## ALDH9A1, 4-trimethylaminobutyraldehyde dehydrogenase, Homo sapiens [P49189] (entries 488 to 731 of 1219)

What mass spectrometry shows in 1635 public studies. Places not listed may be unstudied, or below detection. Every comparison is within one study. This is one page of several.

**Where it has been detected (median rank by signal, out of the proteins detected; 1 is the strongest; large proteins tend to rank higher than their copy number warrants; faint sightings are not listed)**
• midbrain organoids: rank 740 of 4400 (2 studies, 610 to 870)
• head and neck squamous cell carcinoma tumor: rank 1100 of 9200 (1 study)
• MRC-5 cells: rank 660 of 3500 (3 studies, 450 to 830)
• peripheral blood AML blasts: rank 830 of 5500 (1 study)
• A431 cells: rank 880 of 6200 (4 studies, 560 to 960)
• pelvis: rank 830 of 5400 (1 study)
• low-grade serous ovarian cancer cells: rank 650 of 3400 (1 study)
• duodenum: rank 410 of 1300 (2 studies, 280 to 540)
• HPB-ALL cells: rank 640 of 3200 (1 study)
• keratinocytes: rank 720 of 4100 (6 studies, 570 to 980)
• SUM159PT cells: rank 840 of 5600 (5 studies, 550 to 1400)
• KARPAS-45 cells: rank 650 of 3400 (1 study)
• WI-38 cells: rank 570 of 2500 (1 study)
• astrocytes: rank 710 of 4000 (3 studies, 650 to 1100)
• mesenchymal stem cells: rank 790 of 4800 (4 studies, 530 to 1100)
• HD-MB03 cells: rank 750 of 4300 (2 studies, 560 to 930)
• DLD-1 cells: rank 740 of 4200 (8 studies, middle half 680 to 820)
• P12-ICHIKAWA cells: rank 660 of 3300 (1 study)
• liver endothelial cells: rank 1100 of 8400 (1 study)
• HT-1080 cells: rank 820 of 5000 (5 studies, 640 to 830)
• T cells: rank 710 of 3700 (7 studies, 260 to 940)
• urinary bladder: rank 640 of 3100 (2 studies, 500 to 770)
• circulating osteoprogenitor cells: rank 620 of 2900 (1 study)
• PC-3 and PC-3M cells: rank 590 of 2600 (1 study)
• epithelial cells: rank 620 of 2900 (1 study)
• KG-1a cells: rank 900 of 6000 (1 study)
• CCRF-CEM cells: rank 700 of 3600 (1 study)
• ReN-derived astrocytes: rank 560 of 2300 (1 study)
• saliva (microbial community with Homo sapiens): rank 390 of 1100 (1 study)
• A549 cells (Homo sapiens with Influenza B virus): rank 850 of 5300 (1 study)
• A549 cells (Homo sapiens with Influenza A virus): rank 980 of 7100 (4 studies, 460 to 1100)
• iPSC-derived cardiac cells: rank 960 of 6800 (1 study)
• fibroblasts (Homo sapiens with human cytomegalovirus): rank 950 of 6600 (1 study)
• Jurkat cells: rank 880 of 5600 (19 studies, middle half 680 to 1400)
• parietal cortex: rank 710 of 3700 (1 study)
• metastatic pancreatic ductal adenocarcinoma tumor: rank 980 of 7000 (1 study)
• MCF10A cells: rank 690 of 3400 (11 studies, middle half 570 to 830)
• gingival crevicular fluid: rank 350 of 880 (1 study)
• QH cells: rank 700 of 3500 (1 study)
• glioma stem cells: rank 990 of 7000 (3 studies, 740 to 1500)
• B-ALL cells: rank 500 of 1800 (1 study)
• aortic smooth muscle cells: rank 860 of 5300 (1 study)
• RMG-1 cells: rank 600 of 2500 (1 study)
• alveolar type 2 epithelial cells: rank 600 of 2600 (1 study)
• astrocytes (Homo sapiens with Severe acute respiratory syndrome coronavirus 2): rank 890 of 5600 (1 study)
• Huh7 cells (Homo sapiens with SARS coronavirus): rank 950 of 6500 (1 study)
• WaGa cells (Homo sapiens with Merkel cell polyomavirus): rank 770 of 4200 (1 study)
• DKFZ-BT40 cells: rank 890 of 5600 (1 study)
• pancreatic tumor stroma: rank 520 of 1900 (1 study)
• bone marrow: rank 740 of 3800 (2 studies, 720 to 760)
• monocyte-derived mature dendritic cells (Homo sapiens with Human alphaherpesvirus 2): rank 740 of 3900 (1 study)
• KURAMOCHI cells: rank 860 of 5100 (1 study)
• CD34+ bone marrow cells: rank 770 of 4100 (1 study)
• dorsal subventricular zone: rank 340 of 770 (1 study)
• mammary gland: rank 370 of 950 (1 study)
• PeTa cells: rank 730 of 3700 (1 study)
• Huh7 cells (Homo sapiens with Severe acute respiratory syndrome coronavirus 2): rank 930 of 5900 (2 studies, 910 to 950)
• SD-1 cells: rank 920 of 5700 (1 study)
• metastatic tumor: rank 550 of 2100 (1 study)
• inner limiting membrane: rank 320 of 670 (1 study)
• THP-1 cells (Homo sapiens with Mycobacterium marinum): rank 670 of 3100 (1 study)
• HSB-2 cells: rank 700 of 3300 (1 study)
• MelJuSo cells: rank 870 of 5000 (2 studies, 790 to 940)
• 451Lu cells: rank 770 of 4000 (1 study)
• HAP1 cells: rank 1000 of 7000 (12 studies, middle half 970 to 1100)
• brain capillary: rank 240 of 390 (1 study)
• nucleus pulposus: rank 350 of 830 (1 study)
• H226 cells: rank 690 of 3100 (1 study)
• Ishikawa cells: rank 900 of 5400 (2 studies, 380 to 1400)
• PL45 cells: rank 610 of 2500 (1 study)
• kidney organoids: rank 760 of 3800 (2 studies, 700 to 830)
• microglia: rank 1000 of 7200 (1 study)
• HMC3 cells: rank 1100 of 8100 (2 studies, 710 to 1500)
• lung microvascular endothelial cells: rank 840 of 4600 (1 study)
• bronchial epithelial cells: rank 750 of 3700 (3 studies, 640 to 1700)
• UM-UC-3 cells: rank 800 of 4100 (2 studies, 400 to 1200)
• BLM cells: rank 1100 of 7700 (1 study)
• HCCLM3 cells: rank 950 of 5800 (1 study)
• DU145 cells: rank 980 of 6200 (2 studies, 960 to 1000)
• lateral ganglionic eminence: rank 350 of 770 (1 study)
• K562 cells: rank 960 of 5900 (23 studies, middle half 870 to 1200)
• iPSC-derived dopaminergic neurons: rank 1200 of 8800 (1 study)
• A549-ACE2 cells: rank 940 of 5700 (3 studies, 530 to 2100)
• Caco-2 cells (Homo sapiens with Severe acute respiratory syndrome coronavirus 2): rank 890 of 5100 (4 studies, 750 to 1000)
• SKOV3-IP1 cells: rank 990 of 6300 (1 study)
• cardiac fibroblasts: rank 710 of 3200 (2 studies, 500 to 910)
• RS4;11 cells: rank 960 of 5800 (1 study)
• induced hepatocytes: rank 960 of 5900 (1 study)
• HEK293T cells (Homo sapiens with Human immunodeficiency virus 2): rank 360 of 810 (1 study)
• SK-BR-3 cells: rank 940 of 5600 (3 studies, 620 to 2100)
• cytotrophoblast progenitor cells: rank 680 of 2900 (1 study)
• pluripotent stem cells: rank 950 of 5600 (1 study)
• Expi293F cells: rank 740 of 3400 (1 study)
• U2OS cells: rank 890 of 5000 (19 studies, middle half 760 to 1300)
• SK-MEL-28 cells: rank 1100 of 7000 (2 studies, 950 to 1200)
• LNCaP-abl cells: rank 550 of 1900 (1 study)
• sonicate fluid: rank 550 of 1900 (2 studies, 490 to 610)
• myotubes: rank 640 of 2500 (3 studies, 500 to 680)
• neural progenitor cells: rank 1000 of 6500 (4 studies, 500 to 1300)
• ileal surface epithelium: rank 410 of 1100 (1 study)
• HCT116 cells: rank 910 of 5100 (34 studies, middle half 720 to 980)
• kidney endothelial cells: rank 1200 of 8500 (1 study)
• A549 cells (Homo sapiens with Simian adenovirus Y25 with Severe acute respiratory syndrome coronavirus 2): rank 1000 of 6400 (1 study)
• OVCAR-3 cells: rank 1200 of 8700 (2 studies, 880 to 1500)
• coronary artery smooth muscle cells: rank 770 of 3600 (2 studies, 670 to 860)
• cardiac endothelial cells: rank 1200 of 8400 (1 study)
• RPE1 cells: rank 710 of 3000 (5 studies, 460 to 1100)
• low-grade serous ovarian carcinoma cell lines: rank 950 of 5500 (1 study)
• mature monocyte-derived dendritic cells (Homo sapiens with human herpesvirus 2): rank 790 of 3800 (1 study)
• HLE-B3 cells: rank 870 of 4600 (1 study)
• organotypic epidermis: rank 1000 of 6700 (1 study)
• Burkitt lymphoma tumor: rank 890 of 4900 (1 study)
• ascending colon: rank 610 of 2300 (1 study)
• MV4-11 cells: rank 1000 of 6300 (6 studies, 740 to 1800)
• neural stem cell spheroids: rank 660 of 2600 (1 study)
• KMS-34 cells: rank 880 of 4700 (1 study)
• activated CD4+ T cells: rank 760 of 3400 (1 study)
• brain parenchyma: rank 310 of 570 (1 study)
• induced neurons: rank 990 of 5900 (5 studies, 740 to 1400)
• LUHMES cells: rank 890 of 4700 (2 studies, 660 to 1100)
• SIG-M5 cells: rank 990 of 5800 (1 study)
• dental pulp stem cells: rank 860 of 4400 (1 study)
• 2102Ep cells: rank 740 of 3200 (1 study)
• ERα-CALUX cells: rank 900 of 4700 (1 study)
• MOLT-4 cells: rank 980 of 5600 (2 studies, 830 to 1100)
• ventricular zone: rank 660 of 2600 (1 study)
• bone marrow mesenchymal progenitor cells: rank 770 of 3500 (1 study)
• colorectal cancer organoids: rank 890 of 4600 (4 studies, 390 to 910)
• Huh7 xenograft tumor (Homo sapiens with Mus musculus): rank 870 of 4400 (1 study)
• brain microvascular endothelial cells: rank 920 of 4900 (5 studies, 870 to 1200)
• pancreatic cancer cells: rank 1000 of 6300 (3 studies, 600 to 1200)
• RPTEC/TERT1 cells: rank 760 of 3300 (2 studies, 700 to 820)
• intracranial artery: rank 270 of 420 (1 study)
• MOLM-13 cells: rank 920 of 4800 (4 studies, 560 to 1400)
• SU-DIPGXIII cells: rank 680 of 2600 (1 study)
• T24 cells: rank 880 of 4400 (4 studies, 500 to 1100)
• trophoblast stem cells: rank 960 of 5200 (2 studies, 890 to 1000)
• A549-ACE2 cells (Homo sapiens with Severe acute respiratory syndrome coronavirus 2): rank 1000 of 5700 (3 studies, 470 to 2300)
• A-498 cells: rank 970 of 5300 (2 studies, 760 to 1200)
• astrocytes (Homo sapiens with Human immunodeficiency virus 1 with Severe acute respiratory syndrome coronavirus 2): rank 1000 of 5600 (1 study)
• NCH82 cells: rank 680 of 2600 (1 study)
• bone marrow mesenchymal stem cells: rank 840 of 4000 (3 studies, 390 to 990)
• OCI-AML5 cells: rank 1000 of 5900 (1 study)
• imBMEP-A cells: rank 790 of 3500 (1 study)
• gingiva: rank 510 of 1400 (1 study)
• WPMY-1 cells: rank 750 of 3100 (1 study)
• A549 cells (Homo sapiens with Human adenovirus C serotype 5): rank 1000 of 5600 (1 study)
• skull: rank 880 of 4200 (2 studies, 720 to 1000)
• sputum: rank 580 of 1800 (3 studies, 470 to 990)
• internal thoracic artery endothelial cells: rank 740 of 3000 (1 study)
• SNU-475 cells: rank 430 of 1000 (1 study)
• endometrium: rank 850 of 4000 (1 study)
• N/TERT keratinocytes: rank 930 of 4700 (1 study)
• brain endothelial cells: rank 1300 of 8500 (1 study)
• urine: rank 630 of 2100 (6 studies, 120 to 1100)
• OVCAR-8 cells: rank 1100 of 6000 (3 studies, 810 to 1300)
• T-ALL cells: rank 940 of 4800 (2 studies, 450 to 1400)
• A1847 cells: rank 910 of 4400 (1 study)
• MD55A3 cells: rank 1200 of 7700 (1 study)
• KYSE-270 cells: rank 1200 of 8300 (1 study)
• monocytes: rank 740 of 2900 (4 studies, 370 to 950)
• vagina (microbial community with Homo sapiens): rank 310 of 520 (1 study)
• middle temporal gyrus: rank 780 of 3200 (1 study)
• U-87 MG cells: rank 990 of 5200 (4 studies, 700 to 1400)
• foreskin fibroblasts: rank 750 of 3000 (3 studies, 620 to 1200)
• HFF-1 cells: rank 940 of 4700 (4 studies, 540 to 1400)
• ML-2 cells: rank 1000 of 5800 (1 study)
• osteosarcoma cells: rank 1200 of 7100 (1 study)
• KGN cells: rank 890 of 4100 (3 studies, 420 to 890)
• MKL-1 cells (Homo sapiens with Merkel cell polyomavirus): rank 870 of 3900 (1 study)
• PEO1 cells: rank 1100 of 6300 (1 study)
• NCI-H2030 cells: rank 1000 of 5600 (2 studies, 880 to 1200)
• intervertebral disc: rank 520 of 1400 (1 study)
• giant cell tumor of bone cells: rank 1200 of 7000 (1 study)
• Huh7 cells (Homo sapiens with MERS coronavirus): rank 1200 of 6900 (1 study)
• bronchoalveolar lavage fluid: rank 600 of 1800 (5 studies, 360 to 1100)
• medial ganglionic eminence: rank 390 of 760 (1 study)
• neuroepithelial stem cells: rank 800 of 3200 (1 study)
• ECRF24 cells: rank 810 of 3300 (1 study)
• endothelial colony forming cells: rank 1300 of 8300 (1 study)
• SW620 cells: rank 1100 of 6500 (5 studies, 720 to 1500)
• lung endothelial cells: rank 1300 of 8500 (1 study)
• type 1 skeletal muscle fibers: rank 610 of 1900 (1 study)
• infrarenal aorta: rank 680 of 2300 (1 study)
• skull bone marrow: rank 930 of 4300 (1 study)
• gastric cancer cell lines: rank 1200 of 7500 (1 study)
• CD8+ CAR-T cells: rank 1100 of 6400 (1 study)
• MDA-MB-415 cells: rank 900 of 4000 (1 study)
• A2780 cells: rank 1100 of 6100 (4 studies, 930 to 1300)
• NBL-S cells: rank 890 of 3900 (1 study)
• trophectoderm stem cells: rank 780 of 3000 (1 study)
• gastric tumor stroma: rank 560 of 1500 (1 study)
• decidua: rank 620 of 1900 (1 study)
• Huh1 cells: rank 1100 of 5900 (2 studies, 840 to 1400)
• skin dermal-epidermal junction: rank 440 of 920 (1 study)
• AMO-1 cells: rank 910 of 3900 (2 studies, 540 to 1300)
• MNT-1 cells: rank 1100 of 5800 (2 studies, 640 to 1600)
• U251 cells: rank 1100 of 5400 (3 studies, 770 to 1200)
• sural nerve: rank 440 of 920 (1 study)
• Panc-1 cells: rank 1100 of 5600 (8 studies, middle half 1000 to 1300)
• iPSC-derived cardiomyocyte differentiation culture: rank 950 of 4400 (1 study)
• neutrophils: rank 800 of 3100 (4 studies, 550 to 1400)
• N/TERT-1 keratinocytes: rank 1200 of 6900 (1 study)
• MCF-7 cells: rank 960 of 4400 (32 studies, middle half 820 to 1200)
• surgical drain fluid: rank 600 of 1700 (1 study)
• iPS cells: rank 840 of 3400 (5 studies, 670 to 1000)
• iPSC-derived neurons: rank 1200 of 6800 (6 studies, 620 to 1600)
• NCI-H23 cells: rank 1100 of 5400 (2 studies, 810 to 1300)
• HT-29 cells: rank 1200 of 7100 (6 studies, 740 to 2500)
• SW1710 cells: rank 740 of 2500 (1 study)
• cerebellar white matter: rank 440 of 890 (1 study)
• H460 cells: rank 1000 of 4800 (2 studies, 770 to 1300)
• lymphoblastoid cells: rank 890 of 3600 (2 studies, 810 to 970)
• OV231 cells: rank 1300 of 7200 (1 study)
• CFPAC-1 cells: rank 700 of 2200 (2 studies, 690 to 700)
• acute myeloid leukemia cells: rank 980 of 4300 (1 study)
• neuroblastoma cells: rank 720 of 2300 (2 studies, 340 to 1100)
• TEX cells: rank 1200 of 6800 (1 study)
• bone marrow stromal stem cells: rank 910 of 3700 (1 study)
• blood outgrowth endothelial cells: rank 1400 of 8300 (1 study)
• iPSC-derived cardiomyocytes: rank 1000 of 4600 (8 studies, middle half 830 to 1100)
• umbilical vein endothelial cells: rank 970 of 4100 (6 studies, 680 to 1600)
• 143B cells: rank 1000 of 4500 (1 study)
• SK-HEP-1 cells: rank 920 of 3600 (1 study)
• drain fluid: rank 580 of 1500 (1 study)
• Huh7 cells: rank 1300 of 7200 (11 studies, middle half 1000 to 1500)
• SK-N-BE(2) cells: rank 1200 of 6600 (2 studies, 860 to 1600)
• uterosacral ligament: rank 450 of 870 (1 study)
• HMEC-1 cells: rank 880 of 3300 (1 study)
• HaCaT cells: rank 960 of 3900 (7 studies, 470 to 1200)
• RH36 cells: rank 1000 of 4300 (1 study)
• Ramos cells: rank 1000 of 4500 (5 studies, 840 to 1200)
• pancreatic ductal adenocarcinoma xenograft (Homo sapiens with Mus musculus): rank 810 of 2800 (1 study)
• outer annulus fibrosus: rank 600 of 1500 (1 study)
• NUGC cells: rank 730 of 2200 (1 study)
• mitral valve: rank 840 of 3000 (1 study)
• ME-1 cells: rank 1200 of 5800 (1 study)
• HepG2 cells: rank 1200 of 6000 (20 studies, middle half 1000 to 1600)
• A549 cells (Homo sapiens with Severe acute respiratory syndrome coronavirus 2): rank 1000 of 4100 (4 studies, 640 to 1400)
• spinal cord: rank 450 of 820 (1 study)
• muscle-tendon tissue: rank 860 of 3000 (1 study)
• GAMG cells: rank 1300 of 7000 (2 studies, 940 to 1700)
• meibomian gland carcinoma cells: rank 970 of 3800 (1 study)
• cerebral thrombus: rank 370 of 530 (1 study)